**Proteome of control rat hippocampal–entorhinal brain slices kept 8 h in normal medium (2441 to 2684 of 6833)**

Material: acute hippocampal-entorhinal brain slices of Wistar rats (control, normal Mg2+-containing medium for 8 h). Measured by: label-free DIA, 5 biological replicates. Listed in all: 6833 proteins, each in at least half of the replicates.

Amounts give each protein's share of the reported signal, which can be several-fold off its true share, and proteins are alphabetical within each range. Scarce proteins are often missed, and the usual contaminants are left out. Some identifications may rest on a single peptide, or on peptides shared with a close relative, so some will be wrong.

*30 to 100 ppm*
{"Gene name": "A0A8I5YC26", "Description": "Methylmalonyl CoA epimerase"}
{"Gene name": "A0A8I5YC74", "Description": "Tropomyosin"}
{"Gene name": "A0A8I5ZNS7", "Description": "SER_THR_PHOSPHATASE domain-containing protein"}
{"Gene name": "A0A8I5ZPD7", "Description": "Gap junction protein"}
{"Gene name": "A0A8I5ZV65", "Description": "Regulator of G-protein-signaling 17"}
{"Gene name": "A0A8I6AEV8", "Description": "BolA family member 2, pseudogene 1"}
{"Gene name": "A0A8I6AIV4", "Description": "Dynactin 3-like 1"}
{"Gene name": "A0A8I6AQS5", "Description": "Vacuolar protein sorting-associated protein 53 homolog"}
{"Gene name": "A0A8I6GJH7", "Description": "Thiosulfate sulfurtransferase-like domain-containing 3"}
{"Gene name": "A0A8J8XB26", "Description": "Serine and arginine-rich-splicing factor 10"}
{"Gene name": "Aagab", "Description": "Alpha- and gamma-adaptin-binding protein p34"}
{"Gene name": "Abhd11", "Description": "Abhydrolase domain-containing 11"}
{"Gene name": "Abhd3", "Description": "Abhydrolase domain-containing 3, phospholipase"}
{"Gene name": "Abi2", "Description": "Thyroid hormone responsive protein"}
{"Gene name": "Abl2", "Description": "Tyrosine-protein kinase"}
{"Gene name": "Acadm", "Description": "Medium-chain specific acyl-CoA dehydrogenase, mitochondrial"}
{"Gene name": "Acadvl", "Description": "Very long-chain specific acyl-CoA dehydrogenase, mitochondrial"}
{"Gene name": "Acin1", "Description": "Apoptotic chromatin condensation inducer 1"}
{"Gene name": "Acsl4", "Description": "Long-chain-fatty-acid--CoA ligase 4"}
{"Gene name": "Acss2", "Description": "Propionate--CoA ligase"}
{"Gene name": "Adgrl3", "Description": "Adhesion G protein-coupled receptor L3"}
{"Gene name": "Ado", "Description": "2-aminoethanethiol dioxygenase"}
{"Gene name": "Adprh", "Description": "ADP-ribosylhydrolase ARH1"}
{"Gene name": "Agrn", "Description": "Agrin"}
{"Gene name": "Akap7", "Description": "A-kinase anchor protein 7 isoforms delta and gamma"}
{"Gene name": "Aldh18a1", "Description": "Delta-1-pyrroline-5-carboxylate synthase"}
{"Gene name": "Aldh1a7", "Description": "Aldehyde dehydrogenase, cytosolic 1"}
{"Gene name": "Ampd3", "Description": "AMP deaminase 3"}
{"Gene name": "Apba1", "Description": "Amyloid-beta A4 precursor protein-binding family A member 1"}
{"Gene name": "Apbb1", "Description": "Amyloid beta precursor protein binding family B member 1"}
{"Gene name": "Arfip2", "Description": "Arfaptin-2"}
{"Gene name": "Arl1", "Description": "ADP-ribosylation factor-like protein 1"}
{"Gene name": "Atp6v1g1", "Description": "V-type proton ATPase subunit G"}
{"Gene name": "Atxn10", "Description": "Ataxin-10"}
{"Gene name": "Bcr", "Description": "Breakpoint cluster region protein"}
{"Gene name": "Brinp1", "Description": "BMP/retinoic acid-inducible neural-specific protein 1"}
{"Gene name": "Btaf1", "Description": "B-TFIID TATA-box-binding protein-associated factor 1"}
{"Gene name": "Btf3l4", "Description": "Transcription factor BTF3"}
{"Gene name": "Cab39l", "Description": "Calcium-binding protein 39-like"}
{"Gene name": "Carmil3", "Description": "Capping protein, Arp2/3 and myosin-I linker protein 3"}
{"Gene name": "Cavin1", "Description": "Caveolae-associated protein 1"}
{"Gene name": "Cbx3", "Description": "Chromobox 3"}
{"Gene name": "Ccdc47", "Description": "PAT complex subunit CCDC47"}
{"Gene name": "Cd99l2", "Description": "CD99 antigen-like protein 2"}
{"Gene name": "Cdk18", "Description": "Cyclin-dependent kinase 18"}
{"Gene name": "Cep170", "Description": "Centrosomal protein 170"}
{"Gene name": "Cers2", "Description": "Ceramide synthase 2"}
{"Gene name": "Chmp1a", "Description": "Charged multivesicular body protein 1a"}
{"Gene name": "Chmp6", "Description": "Charged multivesicular body protein 6"}
{"Gene name": "Clpp", "Description": "ATP-dependent Clp protease proteolytic subunit"}
{"Gene name": "Cpt1c", "Description": "Palmitoyl thioesterase CPT1C"}
{"Gene name": "Cr1l", "Description": "Complement component receptor 1-like protein"}
{"Gene name": "Crbn", "Description": "Protein cereblon"}
{"Gene name": "Crkl", "Description": "Crk-like protein"}
{"Gene name": "Crtac1", "Description": "Cartilage acidic protein 1"}
{"Gene name": "Cul4a", "Description": "RGD1563853 protein"}
{"Gene name": "Cxadr", "Description": "Coxsackievirus and adenovirus receptor homolog"}
{"Gene name": "Czib", "Description": "CXXC motif containing zinc binding protein"}
{"Gene name": "D4A9Q5", "Description": "Carboxypeptidase M"}
{"Gene name": "Dad1", "Description": "Dolichyl-diphosphooligosaccharide--protein glycosyltransferase subunit DAD1"}
{"Gene name": "Dctn6", "Description": "Dynactin subunit 6"}
{"Gene name": "Dnajb6", "Description": "DnaJ homolog subfamily B member 6"}
{"Gene name": "Dock4", "Description": "Dedicator of cytokinesis 4"}
{"Gene name": "Dr1", "Description": "Protein Dr1"}
{"Gene name": "Eif1", "Description": "Predicted pseudogene 5471"}
{"Gene name": "Eif3f", "Description": "Eukaryotic translation initiation factor 3 subunit F"}
{"Gene name": "Eif3i", "Description": "Eukaryotic translation initiation factor 3 subunit I"}
{"Gene name": "Eif3k", "Description": "Eukaryotic translation initiation factor 3 subunit K"}
{"Gene name": "Eif3m", "Description": "Eukaryotic translation initiation factor 3 subunit M"}
{"Gene name": "Eif6", "Description": "Eukaryotic translation initiation factor 6"}
{"Gene name": "Elfn2", "Description": "Extracellular leucine-rich repeat and fibronectin type III domain-containing 2"}
{"Gene name": "Elp3", "Description": "Elongator complex protein 3"}
{"Gene name": "Emc3", "Description": "ER membrane protein complex subunit 3"}
{"Gene name": "Eml2", "Description": "Echinoderm microtubule-associated protein-like 2"}
{"Gene name": "Ermn", "Description": "Ermin"}
{"Gene name": "Exoc2", "Description": "Exocyst complex component 2"}
{"Gene name": "Faf2", "Description": "FAS-associated factor 2"}
{"Gene name": "Fahd1", "Description": "Oxaloacetate tautomerase FAHD1, mitochondrial"}
{"Gene name": "Fam120a", "Description": "Family with sequence similarity 120A"}
{"Gene name": "Fam169a", "Description": "Family with sequence similarity 169, member A"}
{"Gene name": "Fam171a2", "Description": "Family with sequence similarity 171, member A2"}
{"Gene name": "Fanci", "Description": "FA complementation group I"}
{"Gene name": "Fbxo3", "Description": "F-box only protein 3"}
{"Gene name": "Fbxw11", "Description": "F-box and WD repeat domain-containing 11"}
{"Gene name": "Fhl1", "Description": "Four and a half LIM domains protein 1"}
{"Gene name": "Fkbp1b", "Description": "Peptidyl-prolyl cis-trans isomerase FKBP1B"}
{"Gene name": "Flnb", "Description": "Filamin B"}
{"Gene name": "Fsd1", "Description": "Fibronectin type 3 and SPRY domain-containing protein"}
{"Gene name": "Fubp3", "Description": "Far upstream element-binding protein 3"}
{"Gene name": "Garnl3", "Description": "GTPase-activating Rap/RanGAP domain-like 3"}
{"Gene name": "Get1", "Description": "Guided entry of tail-anchored proteins factor 1"}
{"Gene name": "Gla", "Description": "Alpha-galactosidase"}
{"Gene name": "Gmppa", "Description": "Mannose-1-phosphate guanylyltransferase regulatory subunit alpha"}
{"Gene name": "Gnl1", "Description": "Guanine nucleotide-binding protein-like 1"}
{"Gene name": "Gnpda1", "Description": "Glucosamine-6-phosphate isomerase"}
{"Gene name": "Grm1", "Description": "Metabotropic glutamate receptor 1"}
{"Gene name": "Gsdmd", "Description": "Gasdermin D"}
{"Gene name": "Gss", "Description": "Glutathione synthetase"}
{"Gene name": "Hcn1", "Description": "Potassium/sodium hyperpolarization-activated cyclic nucleotide-gated channel 1"}
{"Gene name": "Hexb", "Description": "Beta-hexosaminidase subunit beta"}
{"Gene name": "Hmgcs2", "Description": "Hydroxymethylglutaryl-CoA synthase, mitochondrial"}
{"Gene name": "Hnrnph3", "Description": "Heterogeneous nuclear ribonucleoprotein H3"}
{"Gene name": "Hspa13", "Description": "Heat shock 70 kDa protein 13"}
{"Gene name": "Hspbp1", "Description": "Hsp70-binding protein 1"}
{"Gene name": "Hspg2", "Description": "Heparan sulfate proteoglycan 2"}
{"Gene name": "Htra2", "Description": "HtrA serine peptidase 2"}
{"Gene name": "Ipo4", "Description": "Importin 4"}
{"Gene name": "Isca2", "Description": "Iron-sulfur cluster assembly 2"}
{"Gene name": "Iscu", "Description": "Iron-sulfur cluster assembly enzyme"}
{"Gene name": "Itgav", "Description": "Integrin subunit alpha V"}
{"Gene name": "Kcnd2", "Description": "A-type voltage-gated potassium channel KCND2"}
{"Gene name": "Kctd4", "Description": "Potassium channel tetramerization domain-containing 4"}
{"Gene name": "Khdrbs3", "Description": "KH domain-containing, RNA-binding, signal transduction-associated protein 3"}
{"Gene name": "Kiaa1549", "Description": "Similar to KIAA1549 protein"}
{"Gene name": "Kpna5", "Description": "Importin subunit alpha-6"}
{"Gene name": "Krt8", "Description": "Keratin, type II cytoskeletal 8"}
{"Gene name": "Lcmt1", "Description": "Leucine carboxyl methyltransferase 1"}
{"Gene name": "Lman1", "Description": "Protein ERGIC-53"}
{"Gene name": "Lrrc74a", "Description": "Leucine-rich repeat-containing protein 74A"}
{"Gene name": "Lztfl1", "Description": "Leucine zipper transcription factor-like protein 1"}
{"Gene name": "Magmas-ps1", "Description": "Mitochondrial import inner membrane translocase subunit TIM16"}
{"Gene name": "Man2c1", "Description": "Alpha-mannosidase 2C1"}
{"Gene name": "Mccc1", "Description": "Methylcrotonoyl-CoA carboxylase subunit alpha, mitochondrial"}
{"Gene name": "Mertk", "Description": "Tyrosine-protein kinase Mer"}
{"Gene name": "Mesd", "Description": "LRP chaperone MESD"}
{"Gene name": "Mfn2", "Description": "Mitofusin-2"}
{"Gene name": "Mical3", "Description": "F-actin monooxygenase"}
{"Gene name": "Mlec", "Description": "Malectin"}
{"Gene name": "Mlf2", "Description": "Myeloid leukemia factor 2"}
{"Gene name": "Mogs", "Description": "Mannosyl-oligosaccharide glucosidase"}
{"Gene name": "Mrpl15", "Description": "39S ribosomal protein L15, mitochondrial"}
{"Gene name": "Mt-co3", "Description": "Cytochrome c oxidase subunit 3"}
{"Gene name": "Mtx1", "Description": "Metaxin 1"}
{"Gene name": "Naa15", "Description": "N(alpha)-acetyltransferase 15, NatA auxiliary subunit"}
{"Gene name": "Nae1", "Description": "NEDD8-activating enzyme E1 regulatory subunit"}
{"Gene name": "Nagk", "Description": "N-acetyl-D-glucosamine kinase"}
{"Gene name": "Nck2", "Description": "Cytoplasmic protein"}
{"Gene name": "Necab1", "Description": "N-terminal EF-hand calcium-binding protein 1"}
{"Gene name": "Nedd4", "Description": "E3 ubiquitin-protein ligase NEDD4"}
{"Gene name": "Nenf", "Description": "Neudesin"}
{"Gene name": "Nfu1", "Description": "NFU1 iron-sulfur cluster scaffold homolog, mitochondrial"}
{"Gene name": "Nudt2", "Description": "Bis(5'-nucleosyl)-tetraphosphatase [asymmetrical]"}
{"Gene name": "Nwd2", "Description": "NACHT and WD repeat domain-containing 2"}
{"Gene name": "Oxsm", "Description": "3-oxoacyl-[acyl-carrier-protein] synthase, mitochondrial"}
{"Gene name": "Pam", "Description": "Peptidylglycine alpha-amidating monooxygenase"}
{"Gene name": "Pank4", "Description": "4'-phosphopantetheine phosphatase"}
{"Gene name": "Pdia4", "Description": "Protein disulfide-isomerase A4"}
{"Gene name": "Pdlim5", "Description": "PDZ and LIM domain protein 5"}
{"Gene name": "Pdpk1", "Description": "3-phosphoinositide-dependent protein kinase 1"}
{"Gene name": "Pecr", "Description": "Peroxisomal trans-2-enoyl-CoA reductase"}
{"Gene name": "Phaf1", "Description": "Phagosome assembly factor 1"}
{"Gene name": "Pi4k2a", "Description": "Phosphatidylinositol 4-kinase type 2-alpha"}
{"Gene name": "Pick1", "Description": "PRKCA-binding protein"}
{"Gene name": "Pip4k2c", "Description": "Phosphatidylinositol 5-phosphate 4-kinase type-2 gamma"}
{"Gene name": "Pitpnc1", "Description": "Phosphatidylinositol transfer protein, cytoplasmic 1"}
{"Gene name": "Plaa", "Description": "Phospholipase A-2-activating protein"}
{"Gene name": "Plcl1", "Description": "Inactive phospholipase C-like protein 1"}
{"Gene name": "Plppr4", "Description": "Phospholipid phosphatase-related protein type 4"}
{"Gene name": "Plxnb1", "Description": "Plexin B1"}
{"Gene name": "Plxnc1", "Description": "Plexin C1"}
{"Gene name": "Ppa2", "Description": "Inorganic diphosphatase"}
{"Gene name": "Ppih", "Description": "Peptidyl-prolyl cis-trans isomerase"}
{"Gene name": "Ppm1b", "Description": "Protein phosphatase 1B"}
{"Gene name": "Ppp1r2", "Description": "Protein phosphatase inhibitor 2"}
{"Gene name": "Ppp2r1b", "Description": "Serine/threonine-protein phosphatase 2A 65 kDa regulatory subunit A beta isoform"}
{"Gene name": "Ppp2r5b", "Description": "Serine/threonine-protein phosphatase 2A 56 kDa regulatory subunit beta isoform"}
{"Gene name": "Prepl", "Description": "Prolyl endopeptidase-like"}
{"Gene name": "Prmt8", "Description": "Protein arginine methyltransferase 8"}
{"Gene name": "Prodh", "Description": "Proline dehydrogenase"}
{"Gene name": "Ptgds", "Description": "Prostaglandin-H2 D-isomerase"}
{"Gene name": "Ptgr3", "Description": "Zinc binding alcohol dehydrogenase, domain containing 2 (Predicted)"}
{"Gene name": "Ptpmt1", "Description": "Phosphatidylglycerophosphatase and protein-tyrosine phosphatase 1"}
{"Gene name": "Ptpn4", "Description": "Tyrosine-protein phosphatase non-receptor type"}
{"Gene name": "Pycr2", "Description": "Pyrroline-5-carboxylate reductase 2"}
{"Gene name": "Q5BJS6", "Description": "Transmembrane protein 50B"}
{"Gene name": "Q5S3S8", "Description": "Promyelocytic leukemia zinc finger protein"}
{"Gene name": "Q5XIM0", "Description": "Mitochondrial chaperone BCS1"}
{"Gene name": "Q64LD0", "Description": "RNA helicase"}
{"Gene name": "Q9JMB2", "Description": "Type II brain 4.1 minor isoform"}
{"Gene name": "Rabggtb", "Description": "Geranylgeranyl transferase type-2 subunit beta"}
{"Gene name": "Rabif", "Description": "Guanine nucleotide exchange factor MSS4"}
{"Gene name": "Rbm39", "Description": "RNA-binding motif protein 39"}
{"Gene name": "Rdh11", "Description": "NADP-retinol dehydrogenase"}
{"Gene name": "Reep1", "Description": "Receptor expression-enhancing protein"}
{"Gene name": "Rlbp1", "Description": "Retinaldehyde binding protein 1 (Predicted), isoform CRA_a"}
{"Gene name": "Romo1", "Description": "Reactive oxygen species modulator 1"}
{"Gene name": "Rpl39", "Description": "Large ribosomal subunit protein eL39"}
{"Gene name": "Rundc3a", "Description": "RUN domain-containing 3A"}
{"Gene name": "Sarm1", "Description": "NAD(+) hydrolase SARM1"}
{"Gene name": "Scrn3", "Description": "Secernin 3"}
{"Gene name": "Scyl2", "Description": "SCY1-like pseudokinase 2"}
{"Gene name": "Sec13", "Description": "Protein SEC13 homolog"}
{"Gene name": "Sh3glb1", "Description": "Endophilin-B1"}
{"Gene name": "Shisa7", "Description": "Shisa family member 7"}
{"Gene name": "Slc15a2", "Description": "Solute carrier family 15 member 2"}
{"Gene name": "Slc25a23", "Description": "Solute carrier family 25 member 23"}
{"Gene name": "Slc25a25", "Description": "Mitochondrial adenyl nucleotide antiporter SLC25A25"}
{"Gene name": "Slc25a42", "Description": "Mitochondrial coenzyme A transporter SLC25A42"}
{"Gene name": "Slc30a1", "Description": "Proton-coupled zinc antiporter SLC30A1"}
{"Gene name": "Slc4a7", "Description": "Sodium bicarbonate cotransporter 3"}
{"Gene name": "Slc7a5", "Description": "Large neutral amino acids transporter small subunit 1"}
{"Gene name": "Sncg", "Description": "Gamma-synuclein"}
{"Gene name": "Snx30", "Description": "Sorting nexin-30"}
{"Gene name": "Spcs2", "Description": "Signal peptidase complex subunit 2"}
{"Gene name": "Spryd4", "Description": "SPRY domain-containing protein 4"}
{"Gene name": "Ssbp1", "Description": "Single-stranded DNA-binding protein, mitochondrial"}
{"Gene name": "Strn3", "Description": "Striatin-3"}
{"Gene name": "Suclg2", "Description": "Succinate--CoA ligase"}
{"Gene name": "Surf4", "Description": "Surfeit locus protein 1"}
{"Gene name": "Tamm41", "Description": "Phosphatidate cytidylyltransferase, mitochondrial"}
{"Gene name": "Tanc2", "Description": "Protein TANC2"}
{"Gene name": "Tars2", "Description": "Threonine--tRNA ligase, mitochondrial"}
{"Gene name": "Tbck", "Description": "TBC1 domain-containing kinase"}
{"Gene name": "Tcp11l1", "Description": "T-complex 11-like 1"}
{"Gene name": "Thumpd1", "Description": "THUMP domain-containing 1"}
{"Gene name": "Tkfc", "Description": "Triokinase/FMN cyclase"}
{"Gene name": "Tm9sf3", "Description": "Transmembrane 9 superfamily member"}
{"Gene name": "Tm9sf4", "Description": "Transmembrane 9 superfamily member 4"}
{"Gene name": "Tmed10", "Description": "Transmembrane emp24 domain-containing protein 10"}
{"Gene name": "Tmem126a", "Description": "Transmembrane protein 126A"}
{"Gene name": "Tmem47", "Description": "Similar to transmembrane 4 superfamily member 10 (Predicted)"}
{"Gene name": "Tmem9b", "Description": "TMEM9 domain family, member B"}
{"Gene name": "Tomm22", "Description": "Mitochondrial import receptor subunit TOM22 homolog"}
{"Gene name": "Trappc1", "Description": "Trafficking protein particle complex subunit 1"}
{"Gene name": "Trappc9", "Description": "Trafficking protein particle complex subunit 9"}
{"Gene name": "Trim46", "Description": "Tripartite motif-containing protein 46"}
{"Gene name": "Tsfm", "Description": "Elongation factor Ts, mitochondrial"}
{"Gene name": "Ttc1", "Description": "Tetratricopeptide repeat domain 1"}
{"Gene name": "Ttc23l", "Description": "Tetratricopeptide repeat domain 23-like"}
{"Gene name": "Ttyh3", "Description": "Protein tweety homolog"}
{"Gene name": "Ubap2l", "Description": "Ubiquitin-associated protein 2-like"}
{"Gene name": "Ube2i", "Description": "SUMO-conjugating enzyme UBC9"}
{"Gene name": "Ube2z", "Description": "Ubiquitin-conjugating enzyme E2 Z"}
{"Gene name": "Ubqln1", "Description": "Ubiquilin-1"}
{"Gene name": "Unc13b", "Description": "Protein unc-13 homolog B"}
{"Gene name": "Uqcr11", "Description": "Cytochrome b-c1 complex subunit 10"}
{"Gene name": "Vps11", "Description": "Vacuolar protein sorting-associated protein 11 homolog"}
{"Gene name": "Vps35l", "Description": "VPS35 endosomal protein-sorting factor-like"}
{"Gene name": "Vps50", "Description": "Syndetin"}
{"Gene name": "Wasl", "Description": "Actin nucleation-promoting factor WASL"}
{"Gene name": "Wdr41", "Description": "Wdr41 protein"}
{"Gene name": "Wdr54", "Description": "WD repeat domain 54"}
{"Gene name": "Xkr4", "Description": "XK-related protein 4"}
{"Gene name": "Yjefn3", "Description": "YjeF N-terminal domain-containing 3"}